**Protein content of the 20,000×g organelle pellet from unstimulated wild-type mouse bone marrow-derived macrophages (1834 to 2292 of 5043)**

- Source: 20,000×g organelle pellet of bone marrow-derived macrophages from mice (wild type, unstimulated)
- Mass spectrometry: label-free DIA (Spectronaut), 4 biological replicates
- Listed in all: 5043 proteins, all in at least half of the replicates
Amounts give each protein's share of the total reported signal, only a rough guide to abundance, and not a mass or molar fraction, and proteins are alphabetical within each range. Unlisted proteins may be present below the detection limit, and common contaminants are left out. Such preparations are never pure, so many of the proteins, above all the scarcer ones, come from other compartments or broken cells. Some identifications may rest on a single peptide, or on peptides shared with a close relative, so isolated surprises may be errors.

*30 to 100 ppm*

| gene name | annotated in |
| --- | --- |
| Aacs | cytoplasm and cytosol |
| Aars1 | cytoplasm and nucleus |
| Abca1 | cell membrane and endosome |
| Abca6 | Golgi |
| Abcc4 | basolateral cell membrane and apical cell membrane |
| Abcf3 |  |
| Acads | mitochondrion |
| Acadvl | mitochondrion |
| Acat1 | mitochondrion |
| Acsl5 | mitochondrion and endoplasmic reticulum |
| Adcy9 | cell membrane |
| Adpgk | secreted |
| Adss1 | cytoplasm and membrane |
| Ago2 | cytoplasm and p-body |
| Agpat4 | endoplasmic reticulum |
| Aida |  |
| Aif1 | cytoplasm and cytoskeleton |
| Aldh18a1 | mitochondrion |
| Aldoc |  |
| Ankh | cell membrane |
| Ankrd13a | cell membrane and late endosome |
| Ankrd44 |  |
| Antxr2 | membrane |
| Ap1m2 | Golgi and cytoplasmic vesicle |
| Aph1a | endoplasmic reticulum and Golgi |
| Apmap | membrane |
| Apobec3 | cytoplasm |
| Arap3 | cytoplasm and cell membrane |
| Arfgap2 | cytoplasm and Golgi |
| Arglu1 | nucleus and chromosome |
| Arhgap10 | cytoplasm and perinuclear region |
| Arhgap12 |  |
| Arhgap15 | cytoplasm and membrane |
| Arpp19 | cytoplasm |
| Arrdc1 | cell membrane |
| Art2b | cell membrane |
| Atad1 | mitochondrion and peroxisome |
| Atl3 | endoplasmic reticulum |
| Atp5f1e | mitochondrion |
| Atp5mg | mitochondrion |
| Atp5mj | mitochondrion |
| Atxn3 | nucleus and lysosome |
| Babam1 | cytoplasm and nucleus |
| Bak1 | mitochondrion |
| Bcat2 | mitochondrion |
| Bnip2 | cytoplasm and perinuclear region |
| Bri3bp | mitochondrion |
| Bud23 | nucleus and nucleoplasm |
| C1qa | secreted and cell surface |
| C4b | secreted and cell surface |
| Calhm2 | cell membrane |
| Capn7 | nucleus |
| Carmil1 | cytoplasm and cytoskeleton |
| Cars1 | cytoplasm |
| Cbl | cytoplasm and cell membrane |
| Cblb | cytoplasm |
| Cc2d1b | nucleus |
| Ccdc93 | early endosome |
| Ccz1 | lysosome |
| Cd40 | cell membrane and secreted |
| Cd69 | cell membrane |
| Cdc123 | cytoplasm |
| Cdc42se2 | cytoplasm and cytoskeleton |
| Cdca3 | cytoplasm and cytosol |
| Cdipt | endoplasmic reticulum and cell membrane |
| Ceacam1 | cell membrane and lateral cell membrane |
| Cers2 | endoplasmic reticulum |
| Cert1 | cytoplasm and Golgi |
| Chchd3 | mitochondrion and cytoplasm |
| Chmp5 | cytoplasm and cytosol |
| Chordc1 |  |
| Ciao2b | nucleus and cytoplasm |
| Clip2 | cytoplasm and cytoskeleton |
| Clptm1 | membrane |
| Cmtm7 | membrane |
| Cnnm4 | cell membrane |
| Cnot1 | cytoplasm and p-body |
| Cnot11 | cytoplasm and nucleus |
| Cnpy2 | endoplasmic reticulum |
| Cog7 | Golgi |
| Commd4 | cytoplasm and nucleus |
| Commd5 | nucleus and cytoplasm |
| Comt | cytoplasm and cell membrane |
| Cox17 | mitochondrion and cytoplasm |
| Cox6b1 | mitochondrion |
| Cox7c | mitochondrion |
| Cpne1 | nucleus and cytoplasm |
| Crkl |  |
| Cryzl1 | early endosome |
| Csnk1g3 | cytoplasm |
| Ctdsp1 | nucleus |
| Ctsl | lysosome and apical cell membrane |
| Cttnbp2nl | cell projection and lamellipodium |
| Cul2 | nucleus |
| Cul3 | nucleus and Golgi |
| Cul4b | cytoplasm and nucleus |
| Cyfip2 | cytoplasm and nucleus |
| Cyth1 | cell membrane and cytoplasm |
| Dazap1 | cytoplasm and nucleus |
| Dcaf10 |  |
| Dcaf7 | cytoplasm and nucleus |
| Degs1 | mitochondrion and endoplasmic reticulum |
| Depdc7 |  |
| Derl1 | endoplasmic reticulum |
| Dhx29 | cytoplasm |
| Dhx36 | nucleus and cytoplasm |
| Dhx9 | nucleus and nucleoplasm |
| Dip2a | cell membrane and mitochondrion |
| Dkc1 | nucleus and nucleolus |
| Dnajb1 | cytoplasm and nucleus |
| Dnajb4 | cytoplasm and cell membrane |
| Dnajc5 | cytoplasm and cytosol |
| Dnajc8 | nucleus |
| Dnase1l1 | endoplasmic reticulum |
| Dok1 | cytoplasm and nucleus |
| Dpp3 | cytoplasm and cytosol |
| Dpp7 | lysosome and cytoplasmic vesicle |
| Dynll2 | cytoplasm and cytoskeleton |
| Eif1 | cytoplasm |
| Eif2b2 | cytoplasm and cytosol |
| Eipr1 | Golgi |
| Elp2 | cytoplasm and nucleus |
| Elp3 | cytoplasm and nucleus |
| Emc1 | endoplasmic reticulum |
| Emc2 | endoplasmic reticulum |
| Emc8 | endoplasmic reticulum |
| Emd | nucleus |
| Engase | cytoplasm and cytosol |
| Epb41l1 | cytoplasm and cytoskeleton |
| Epn1 | cytoplasm and cell membrane |
| Epx | cytoplasmic granule |
| Erap1 | endoplasmic reticulum |
| Ero1a | endoplasmic reticulum and Golgi |
| Erp44 | endoplasmic reticulum |
| F13a1 | cytoplasm and secreted |
| Fam114a2 |  |
| Fam234a | membrane |
| Fam83f | cell membrane |
| Fam98b | nucleus and cytoplasm |
| Fdps | cytoplasm |
| Fgd2 | cytoplasm and nucleus |
| Fmnl3 | cytoplasm and cell membrane |
| Fnbp1l | cytoplasm and cytoskeleton |
| Gabarap | cytoplasmic vesicle and autophagosome membrane |
| Gatd1 | secreted and early endosome |
| Gga3 | Golgi and endosome membrane |
| Git1 | cytoplasm and presynapse |
| Gla | lysosome |
| Glg1 | cell membrane and Golgi |
| Glod4 | mitochondrion |
| Gls | mitochondrion and cytoplasm |
| Gmppa | cytoplasm |
| Gmpr2 |  |
| Gnpda1 | cytoplasm |
| Golph3l | Golgi |
| Gpx4 | mitochondrion and cytoplasm |
| Grn | secreted and lysosome |
| Grpel1 | mitochondrion |
| Gsk3b | cytoplasm and nucleus |
| Gsr | mitochondrion and cytoplasm |
| Gyg1 | cytoplasm and nucleus |
| Hacd2 | endoplasmic reticulum |
| Hadh | mitochondrion and nucleus |
| Hadha | mitochondrion |
| Hdac1 | nucleus |
| Hdgfl2 | cytoplasm and nucleus |
| Heatr6 |  |
| Hectd3 | cytoplasm and perinuclear region |
| Hmgb3 | nucleus and chromosome |
| Hmgcs1 | cytoplasm |
| Hnrnpul2 | nucleus |
| Hpgds | cytoplasm |
| Hras | cell membrane and Golgi |
| Hsd17b10 | mitochondrion |
| Htt | cytoplasm and nucleus |
| Huwe1 | cytoplasm and nucleus |
| Hycc1 | cytoplasm and cytosol |
| Ifit1 | cytoplasm |
| Ikbkb | cytoplasm and nucleus |
| Iqsec1 | cytoplasm and nucleus |
| Irf5 | cytoplasm and nucleus |
| Itsn1 | endomembrane system and synapse |
| Jpt1 | nucleus and cytoplasm |
| Khsrp | nucleus and cytoplasm |
| Kif15 | cytoplasm and cytoskeleton |
| Kif1c | cytoplasm and cytoskeleton |
| Kif23 | nucleus and cytoplasm |
| Klc2 | cytoplasm and cytoskeleton |
| Kpna6 | cytoplasm |
| Lamtor1 | lysosome and late endosome membrane |
| Lamtor3 | late endosome membrane |
| Lancl2 | nucleus and cytoplasm |
| Larp4 | cytoplasm and stress granule |
| Lpcat3 | endoplasmic reticulum |
| Lrch3 | cytoplasm |
| Lrrc58 |  |
| Lsm6 | cytoplasm and nucleus |
| Luc7l |  |
| Lztfl1 | cytoplasm |
| Magoh | nucleus and cytoplasm |
| Malt1 | cytoplasm and perinuclear region |
| Manf | secreted and endoplasmic reticulum |
| Map2k4 | cytoplasm and nucleus |
| Map3k20 | cytoplasm and nucleus |
| Map4k4 | cytoplasm |
| Mapk14 | cytoplasm and nucleus |
| Mark3 | cell membrane and cell projection |
| Mbnl1 | nucleus and cytoplasm |
| Mfsd12 | melanosome membrane and lysosome |
| Mien1 | cytoplasm and cytosol |
| Mob2 | nucleus and cytoplasm |
| Mogs | endoplasmic reticulum |
| Mon2 | early endosome membrane |
| Morf4l1 | nucleus |
| Mpdu1 | membrane |
| Mri1 | cytoplasm and nucleus |
| Mrpl12 | mitochondrion |
| Mrto4 | nucleus and nucleolus |
| Msh6 | nucleus and chromosome |
| Msra | mitochondrion and cytoplasm |
| Msto1 | mitochondrion and cytoplasm |
| Mtap | cytoplasm and nucleus |
| Mtarc2 | mitochondrion and peroxisome |
| Mtch2 | mitochondrion |
| Mtco1 | mitochondrion |
| Mthfd1l | mitochondrion |
| Mtm1 | cytoplasm and cell membrane |
| Mtmr12 | cytoplasm and sarcoplasmic reticulum |
| Mtmr9 | cytoplasm and cell projection |
| Mybbp1a | nucleus and nucleolus |
| Mydgf | secreted and endoplasmic reticulum |
| Myg1 | nucleus and nucleoplasm |
| Naa10 | cytoplasm and nucleus |
| Nans | cytoplasm |
| Nbr1 | cytoplasm and cytoplasmic vesicle |
| Nck1 | cytoplasm and endoplasmic reticulum |
| Ncln | endoplasmic reticulum |
| Ndrg1 | cytoplasm and cytosol |
| Ndrg3 |  |
| Ndufa13 | mitochondrion and nucleus |
| Ndufs1 | mitochondrion |
| Nectin2 | cell membrane |
| Nisch | cell membrane and cytoplasm |
| Nlrp10 | cytoplasm and cell membrane |
| Nob1 | nucleus |
| Notch2 | cell membrane and nucleus |
| Nrbp1 | cytoplasm and cell cortex |
| Nsdhl | endoplasmic reticulum and lipid droplet |
| Nt5e | cell membrane |
| Nuf2 | nucleus and chromosome |
| Numb | cell membrane and endosome membrane |
| Nup62 | nucleus and nuclear pore complex |
| Oas3 | cytoplasm and nucleus |
| Otulin | cytoplasm |
| Otulinl | cytoplasm and endoplasmic reticulum |
| Oxct1 | mitochondrion |
| P4ha1 | endoplasmic reticulum |
| Pak1ip1 | nucleus and nucleolus |
| Parp14 | nucleus and cytoplasm |
| Parp9 | cytoplasm and cytosol |
| Pck2 | mitochondrion |
| Pcnp | nucleus |
| Pdap1 |  |
| Pdhb | mitochondrion |
| Pdxk | cytoplasm and cytosol |
| Pea15 | cytoplasm |
| Peak1 | cytoplasm and cytoskeleton |
| Pepd |  |
| Pfas | cytoplasm |
| Pfdn5 | nucleus |
| Pfdn6 |  |
| Pfkfb4 |  |
| Pfkm | cytoplasm and cell projection |
| Pgam2 |  |
| Pgm1 | cytoplasm |
| Pgrmc2 | membrane and nucleus |
| Phf5a | nucleus |
| Pik3cb | cytoplasm and nucleus |
| Pin1 | nucleus and cytoplasm |
| Pld3 | endoplasmic reticulum and lysosome |
| Plod1 | rough endoplasmic reticulum membrane |
| Pltp | secreted and nucleus |
| Plxnd1 | cell membrane and cell projection |
| Pmm2 | cytoplasm |
| Polr1c | nucleus and cytoplasm |
| Ppa1 | cytoplasm |
| Ppfibp2 |  |
| Ppp1r12a | cytoplasm and cytoskeleton |
| Ppp1r12c | cytoplasm and cytoskeleton |
| Ppp1r21 | early endosome |
| Ppp2r5a | cytoplasm and nucleus |
| Ppp2r5e | cytoplasm |
| Ppp4c | cytoplasm and nucleus |
| Ppp6r3 | cytoplasm and nucleus |
| Prmt3 | cytoplasm and cytosol |
| Prpf19 | nucleus and nucleoplasm |
| Prps2 |  |
| Prpsap2 |  |
| Prrc1 | Golgi and cytoplasm |
| Prrc2c | cytoplasm and stress granule |
| Prune1 | cytoplasm and nucleus |
| Psd4 | cell membrane and cell projection |
| Psmd4 |  |
| Psmf1 | cytoplasm and endoplasmic reticulum |
| Psmg1 | cytoplasm and endoplasmic reticulum |
| Pstpip2 | cytoplasm and membrane |
| Ptbp2 | nucleus |
| Ptges3 | cytoplasm |
| Ptgr3 | peroxisome |
| Ptpn1 | endoplasmic reticulum |
| Ptrhd1 |  |
| Purb | nucleus |
| Pygb |  |
| Pym1 | cytoplasm and nucleus |
| Q8C5K5 |  |
| Qdpr |  |
| Rab12 | recycling endosome membrane and lysosome |
| Rab3gap1 | cytoplasm and endoplasmic reticulum |
| Rab4b | cell membrane and early endosome membrane |
| Rabep1 | cytoplasm and early endosome |
| Rad23a | nucleus |
| Raly | nucleus |
| Ranbp2 | nucleus and nuclear pore complex |
| Rasa4 | cytoplasm and cytosol |
| Rbm8a | nucleus and cytoplasm |
| Rbmxl1 | nucleus |
| Rdh11 | endoplasmic reticulum |
| Rela | nucleus and cytoplasm |
| Rex1bd |  |
| Rfc3 | nucleus |
| Rhof | cell membrane and cytoplasm |
| Rigi | cytoplasm and cell projection |
| Rnf114 | cytoplasm and nucleus |
| Rock1 | cytoplasm and cytoskeleton |
| Rpap3 |  |
| Rpl37a | cytoplasm |
| Rraga | cytoplasm and nucleus |
| Samm50 | mitochondrion and cytoplasm |
| Sash1 | cytoplasm |
| Scfd1 | cytoplasm and endoplasmic reticulum |
| Sec11c | endoplasmic reticulum |
| Sec23a | cytoplasmic vesicle and copii-coated vesicle membrane |
| Septin8 | cytoplasm and cytoskeleton |
| Sestd1 |  |
| Sf3b3 | nucleus |
| Sfxn1 | mitochondrion |
| Sh3glb2 | cytoplasm |
| Shc1 | cytoplasm and cell junction |
| Shcbp1 | midbody and cytoplasm |
| Slain2 | cytoplasm and cytoskeleton |
| Slc12a4 | cell membrane |
| Slc20a1 | cell membrane |
| Slc25a1 | mitochondrion |
| Slc25a12 | mitochondrion |
| Slc2a6 | lysosome |
| Slc38a2 | cell membrane |
| Slc39a14 | cell membrane and apical cell membrane |
| Slc39a6 | cell membrane and cell projection |
| Slc7a2 | cell membrane |
| Smad2 | cytoplasm and nucleus |
| Smap1 | cell membrane |
| Snap29 | cytoplasm and Golgi |
| Snf8 | cytoplasm and endosome membrane |
| Snrnp70 | nucleus and nucleoplasm |
| Snrpf | cytoplasm and cytosol |
| Snu13 | nucleus and nucleolus |
| Snx7 | early endosome membrane |
| Spc25 | nucleus and chromosome |
| Spcs3 | endoplasmic reticulum |
| Spg21 | cytoplasm |
| Sppl2a | late endosome membrane and lysosome |
| Spr | cytoplasm |
| Sqor | mitochondrion |
| Srp14 | cytoplasm |
| Srp9 | cytoplasm |
| Stk3 | cytoplasm and nucleus |
| Stoml2 | cell membrane and mitochondrion |
| Stx8 | membrane |
| Supt5h | nucleus |
| Surf4 | endoplasmic reticulum and Golgi |
| Taar4 | cell membrane |
| Tab1 | cytoplasm and cytosol |
| Tars1 | cytoplasm |
| Tbc1d10a | cell projection and microvillus |
| Tbc1d22a |  |
| Tbcb | cytoplasm and cytoskeleton |
| Tbcc | cytoplasm |
| Tcea1 | nucleus |
| Thbs1 | secreted and cell surface |
| Thumpd3 | cytoplasm |
| Tiprl | cytoplasm |
| Tm9sf2 | endosome membrane and Golgi |
| Tm9sf4 | membrane and Golgi |
| Tmco1 | endoplasmic reticulum and Golgi |
| Tmem106a | cell membrane |
| Tmem14c | mitochondrion |
| Tmem205 | membrane |
| Tmem254 | membrane |
| Tmem33 | endoplasmic reticulum and melanosome |
| Tnfaip8 | cytoplasm |
| Tnfrsf1b | membrane |
| Top2a | cytoplasm and nucleus |
| Tpd52l2 |  |
| Trafd1 |  |
| Trap1 | mitochondrion |
| Trappc1 | Golgi and endoplasmic reticulum |
| Trappc12 | endoplasmic reticulum and nucleus |
| Trappc2l | cytoplasm and perinuclear region |
| Trappc4 | postsynaptic cell membrane and Golgi |
| Trappc5 | Golgi and endoplasmic reticulum |
| Trappc6b | Golgi and endoplasmic reticulum |
| Trappc9 | Golgi and endoplasmic reticulum |
| Trex1 | nucleus and cytoplasm |
| Trim14 | mitochondrion and cytoplasmic vesicle |
| Trim21 | cytoplasm and cytoplasmic vesicle |
| Trim3 | cytoplasm and early endosome |
| Tsnax | cytoplasm and perinuclear region |
| Tspo | mitochondrion and membrane |
| Ttc1 |  |
| Ttc4 | nucleus and nucleoplasm |
| Ttll12 | cytoplasm and midbody |
| Tubg1 | cytoplasm and cytoskeleton |
| Txndc17 | cytoplasm |
| U2af1 | nucleus |
| Uba6 |  |
| Ube2e3 | nucleus and cytoplasm |
| Ubl4a | cytoplasm and cytosol |
| Ubl5 | cytoplasm and nucleus |
| Ubxn1 | cytoplasm |
| Uchl3 | cytoplasm |
| Uevld |  |
| Ufc1 |  |
| Unc13d | cytoplasm and membrane |
| Uprt | cytoplasm and nucleus |
| Uqcrq | mitochondrion |
| Usp4 | cytoplasm and nucleus |
| Usp7 | nucleus and cytoplasm |
| Usp8 | cytoplasm and nucleus |
| Vamp7 | cytoplasmic vesicle and secretory vesicle membrane |
| Vapb | endoplasmic reticulum |
| Vbp1 | cytoplasm and nucleus |
| Vps13c | mitochondrion and lipid droplet |
| Vps26b | cytoplasm and membrane |
| Vps26c | endosome |
| Vps28 | cell membrane and late endosome membrane |
| Vps35l | membrane and endosome |
| Vps50 | recycling endosome and membrane |
| Washc4 | early endosome |
| Wdfy4 | early endosome and endoplasmic reticulum |
| Wdr46 | nucleus and nucleolus |
| Wdr81 | early endosome membrane and late endosome membrane |
| Xpnpep1 | cytoplasm and cytosol |
| Xpot | nucleus and cytoplasm |
| Yrdc | cytoplasm and mitochondrion |
| Zdhhc5 | cell membrane |
| Zfand2b | endoplasmic reticulum |
| Zfyve26 | cytoplasm and cytoskeleton |
| Znfx1 | mitochondrion and cytoplasm |
| Zranb2 | nucleus |